Homo sapiens Sterol regulatory element-binding protein 1 (SREBF1)

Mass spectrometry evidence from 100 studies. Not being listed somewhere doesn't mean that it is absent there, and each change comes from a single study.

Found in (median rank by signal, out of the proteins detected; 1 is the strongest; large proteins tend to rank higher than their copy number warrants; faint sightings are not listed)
  Merkel cell carcinoma xenograft tumor (Homo sapiens with Mus musculus) | rank 1200 of 11000 (1 study)
  GP2d cells | rank 2100 of 6200 (1 study)
  LNCaP AI cells | rank 2600 of 6700 (1 study)
  mesenchymal stem cells | rank 2800 of 6300 (1 study)
  T-ALL cells | rank 3200 of 7500 (1 study)
  hepatocytes | rank 2600 of 4200 (2 studies, 2000 to 3200)
  BT-549 cells | rank 3500 of 7500 (1 study)
  HAP1 cells | rank 3500 of 7100 (2 studies, 3000 to 4000)
  cultured adipocytes | rank 3300 of 6000 (1 study)
  SK-BR-3 cells | rank 3200 of 5600 (1 study)
  proximal tubular epithelial cells | rank 3500 of 6400 (1 study)
  MD55A3 cells | rank 4000 of 7700 (1 study)
  MCF7 cells | rank 4000 of 7600 (6 studies, 1800 to 5200)
  adrenal gland | rank 3900 of 6300 (1 study)
  MDA-MB-231 cells | rank 4400 of 8000 (2 studies, 3700 to 5100)
  U2OS cells | rank 4600 of 8000 (3 studies, 4300 to 5000)
  HT-29 cells | rank 4500 of 7500 (1 study)
  NB1 cells | rank 4300 of 6700 (1 study)
  N/TERT-1 keratinocytes | rank 4400 of 6900 (1 study)
  RKO cells | rank 4600 of 7300 (1 study)
  valve interstitial cells | rank 4700 of 7600 (1 study)
  A375 cells | rank 4800 of 7900 (2 studies, 4700 to 5000)
  A549 cells (Homo sapiens with Influenza A virus) | rank 5100 of 8800 (2 studies, 4500 to 5800)
  CD4+ T cells | rank 4800 of 7700 (1 study)
  OV231 cells | rank 4700 of 7200 (1 study)
  K029A cells | rank 4600 of 6600 (1 study)
  BT-20 cells | rank 5100 of 8100 (1 study)
  HCT116 cells | rank 5400 of 8700 (5 studies, 2300 to 6400)
  induced pluripotent stem cells | rank 5100 of 7200 (3 studies, 3900 to 5900)
  D283 Med cells | rank 5800 of 9600 (1 study)
  Huh7 cells | rank 5600 of 8900 (2 studies, 4800 to 6500)
  A549 cells | rank 5600 of 8600 (2 studies, 5000 to 6100)
  NCI-H929 cells | rank 5600 of 8500 (1 study)
  SEM cells | rank 5600 of 8100 (1 study)
  kidney tubular epithelial cells | rank 6000 of 9200 (1 study)
  SH-SY5Y cells | rank 5900 of 8900 (2 studies, 5400 to 6400)
  1321N1 cells | rank 6600 of 11000 (1 study)
  MIA PaCa-2 cells | rank 5900 of 8600 (1 study)
  PANC-1 cells | rank 5800 of 8400 (1 study)
  prostate cancer cells | rank 6400 of 9600 (1 study)
  lymphoma cell lines | rank 6400 of 9100 (1 study)
  LS180 cells | rank 7200 of 11000 (1 study)

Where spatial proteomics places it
  endoplasmic reticulum | liver, HEK293 cells, SGBS adipocytes
  endoplasmic reticulum, including peroxisome | HCC827 cells

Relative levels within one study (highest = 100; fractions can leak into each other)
  biliary tract cancer cell lines 100, urinary tract cancer cells 77, pancreas cancer cell lines 77, central nervous system cancer cell lines 73, down to thyroid cancer cells 43
  SK-BR-3 cells 100, BT-549 cells 71, HCC1187 cells 56, LCC2 cells 55, down to HCC70 cells 36
  HCC1419 cells 100, T47D cells 52, MCF7 cells 48, HCC1143 cells 47, down to BT-20 cells 32
  BT-549 cells 100, MDA-MB-453 cells 79, HCC1937 cells 71, HCC1599 cells 65, down to MDA-MB-231 cells 44
  RPMI-8402 cells 100, P12-ICHIKAWA cells 69, RCH-ACV cells 65, 697 cells 62, down to Kasumi-10 cells 25
  fractions of HEK293T cells: REEP5-positive ER membrane vesicles 100, microsomes 34, whole 30

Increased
  STM METTL3 inhibitor vs DMSO — cultured human cells — 1.5× (n=4)
  rosiglitazone vs solvent control — adipocytes differentiated in culture from stromal vascular fraction cells of human subcutaneous adipose tissue — 5.1× (n=7)
  5 µM FRB56 vs untreated — patient-derived GNS166 glioma stem cells cultured as adherent neural stem cell cultures — 1.5× (n=4)
  auxin-induced UPF1 depletion (12 h) vs DMSO — human HCT116 cells with auxin-inducible degron-tagged UPF1 — 2.8× (n=3)
  auxin-induced UPF1 depletion (15 h) vs DMSO — human HCT116 cells with auxin-inducible degron-tagged UPF1 — 2.6× (n=5)
  auxin-induced UPF1 depletion (18 h) vs DMSO — human HCT116 cells with auxin-inducible degron-tagged UPF1 — 2.7× (n=5)
  auxin-induced UPF1 depletion (24 h) vs DMSO — human HCT116 cells with auxin-inducible degron-tagged UPF1 — 3× (n=4)
  10 µM DUBTAC A1 (48 h) vs DMSO — human Huh7 cells — 1.5× (n=3)
  8 uM Bortezomib (4 h) vs untreated, proliferative cells — human IMR90 lung fibroblasts — 2× (n=4)
  8 uM Bortezomib (4 h) vs untreated, senescent cells — human IMR90 lung fibroblasts — 2.1× (n=4)
  day 13 of differentiation vs day 0 iPSCs — human Ff-I01 iPSCs differentiated into hepatocyte-like cells in 2D culture — 2.7× (n=3)
  day 17 of differentiation vs day 0 iPSCs — human Ff-I01 iPSCs differentiated into hepatocyte-like cells in 2D culture — 7.5× (n=2)
  day 21 of differentiation vs day 0 iPSCs — human Ff-I01 iPSCs differentiated into hepatocyte-like cells in 2D culture — 4.7× (n=3)
  chronic BRAF-inhibitor resistant vs parental, both DMSO-treated — human K029A melanoma cells — 2.6× (n=3)
  differentiation day 1 (24 h) vs proliferating myoblasts (day -1) — immortalized human KM155C25 skeletal muscle satellite cells — 1.6× (n=3)
  differentiation day 2 (48 h) vs proliferating myoblasts (day -1) — immortalized human KM155C25 skeletal muscle satellite cells — 1.4× (n=3)
  differentiation day 3 (72 h) vs proliferating myoblasts (day -1) — immortalized human KM155C25 skeletal muscle satellite cells — 2× (n=3)
  differentiation day 4 (96 h) vs proliferating myoblasts (day -1) — immortalized human KM155C25 skeletal muscle satellite cells — 1.9× (n=3)
  10 nM R1881 vs ethanol vehicle — human LNCaP cells grown in charcoal-stripped serum medium — 1.7× (n=3)
  doxycycline-induced CDS2 knockout vs DMSO vehicle — human MP41 uveal melanoma cells expressing Cas9 with a doxycycline-inducible CDS2 sgRNA — 2.5× (n=3)
  CDS2 knockout vs control sgRNA — human NCI-H2030 lung cancer cells — 1.7× (n=4)
  doxycycline-induced CDS2 knockout vs DMSO vehicle — human OMM2.5 uveal melanoma cells expressing Cas9 with a doxycycline-inducible CDS2 sgRNA — 2.1× (n=3)
  100 nM carfilzomib (4 h) vs DMSO — human OPM2 multiple myeloma cells — 2× (n=3)
  3 nM carfilzomib (16 h) vs DMSO — human OPM2 multiple myeloma cells — 2.4× (n=3)
  day 18 vs day 0 of neuronal induction, 3D culture — human ReNcell neural stem cells differentiated into neurons — 1.4× (n=2)
  CDS2 knockout vs control sgRNA — human SK-MEL-2 melanoma cells — 2.8× (n=4)

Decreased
  riboflavin-deficient vs 1 µM riboflavin medium, 96 h — human A375 melanoma cells — 1.9× (n=5)
  riboflavin-deficient vs 1 µM riboflavin medium, 144 h — human A375 melanoma cells — 1.9× (n=5)
  A. baumannii outer membrane vesicles (100 μg/ml, 3 h) vs PBS — human A549 lung epithelial cells — 1.9× (n=5)
  SARS-CoV-2 infection (24 h) vs mock — human Calu-3 cells — 1.7× (n=3)
  covalent PIN1 inhibitor CL41 vs DMSO — cultured human cells — 2× (n=2)
  covalent PIN1 inhibitor CL71 vs DMSO — cultured human cells — 2× (n=2)
  covalent PIN1 inhibitor CL74 vs DMSO — cultured human cells — 1.4× (n=2)
  Torin vs DMSO — cultured human cells (FamB set) — 1.4× (n=4)
  embryoid bodies vs iPSCs — embryoid bodies differentiated from human hi12 iPSCs vs human hi12 induced pluripotent stem cells — 1.9× (n=3)
  DMAG-17 (3 days) vs untreated — proliferative early-passage human IMR90 lung fibroblasts — quantified only in untreated (n=3)
  induced hepatocytes vs iPSCs, both control — induced hepatocytes differentiated from human iPSCs in culture vs human induced pluripotent stem cells — quantified only in iPSC control (n=5)
  day 7 of neuronal induction vs undifferentiated iPSCs — human iPSC-derived cells carrying doxycycline-inducible NGN2, cultured feeder-free — quantified only in iPSC (n=3)
  day 14 of neuronal induction vs undifferentiated iPSCs — human iPSC-derived cells carrying doxycycline-inducible NGN2, cultured feeder-free — 4.6× (n=3)
  day 3 of neuronal differentiation vs undifferentiated iPSCs — human KOLF2.1J iPSCs differentiated into neurons in culture — 3.3× (n=5)
  LIN28A shRNA knockdown vs scrambled shRNA — human imatinib-resistant ImR K562 cells transduced with shRNA — 1.6× (n=3)
  MALAT1 knockdown vs negative control — human LM3 hepatocellular carcinoma cells — quantified only in control (n=3)
  compound T (48 h) vs DMSO — human LNCaP cells — 2.8× (n=3)
  STARD7 shRNA knockdown vs control shRNA — human MCF7 breast cancer cells — 1.7× (n=3)
  TR-57 (150 nM, 48 h) vs DMSO vehicle — human MDA-MB-231 triple-negative breast cancer cells — 2.6× (n=11)
  compound T (48 h) vs DMSO — human NCI-H660 cells — 1.5× (n=3)
  wheldone (1 µM, 24 h) vs DMSO — human OV231 ovarian cancer cells — 1.6× (n=3)
  vvDD-IL15 vaccinia virus infection vs mock — human PANC-1 pancreatic carcinoma cells — 1.7× (n=4)
  vvDD-IL2 vaccinia virus infection vs mock — human PANC-1 pancreatic carcinoma cells — 1.5× (n=4)
  RMC-7977 (168 h) vs DMSO — human PANC-1 pancreatic cancer cells — 1.7× (n=3)
  5 uM brequinar (7 days) vs DMSO — human PaTu-8902 pancreatic cancer cells — 1.6× (n=3)
  ZNF217 knockout vs wild type — human RC-K8 lymphoma cell clones — 1.8× (n=4)
  10 µM TBBPA vs DMSO (4 days) — in vitro differentiated human SGBS adipocytes — 2.7× (n=4)
  10 µM TCBPA vs DMSO (4 days) — in vitro differentiated human SGBS adipocytes — 1.9× (n=4)
  10 µM TBBPA vs DMSO (8 days) — in vitro differentiated human SGBS adipocytes — 12× (n=4)
  10 µM TCBPA vs DMSO (8 days) — in vitro differentiated human SGBS adipocytes — 2.5× (n=4)
  temozolomide for 3 days vs untreated — human U251 glioblastoma cells under continuous temozolomide treatment — 2× (n=5)
  temozolomide for 6 days vs untreated — human U251 glioblastoma cells under continuous temozolomide treatment — 1.9× (n=5)
  temozolomide for 13 days vs untreated — human U251 glioblastoma cells under continuous temozolomide treatment — 1.7× (n=5)
  Bardoxolone vs DMSO — human U2OS cells — 2× (n=4)

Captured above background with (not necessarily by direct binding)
  PLK1-3HA pull-down vs control pull-down — anti-HA pull-downs from human cultured cells arrested in mitosis with nocodazole and treated with BI-2536 — quantified only in PLK1-3HA (n=6)
  wild-type consensus motif bait vs mutated consensus motif bait — DNA-bait pull-downs from extracts of human acute leukemia cells — quantified only in consensus wild-type (n=4)

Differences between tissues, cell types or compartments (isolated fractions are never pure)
  liver sinusoidal endothelial cells vs hepatocytes — Homo sapiens — 9.3× lower (n=3)

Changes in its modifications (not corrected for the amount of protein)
  K333 acetylation (P36956): KANSL2 knockout vs wild type — human JJN3 multiple myeloma cells — 2.7× higher (n=4)
  S117 phosphorylation (P36956): 10% serum (10 min) vs untreated — human DLD-1 cells — 1.5× higher (n=4)
  S117 phosphorylation (P36956): 10% serum (10 min) vs untreated — human HaCaT cells — 1.6× higher (n=4)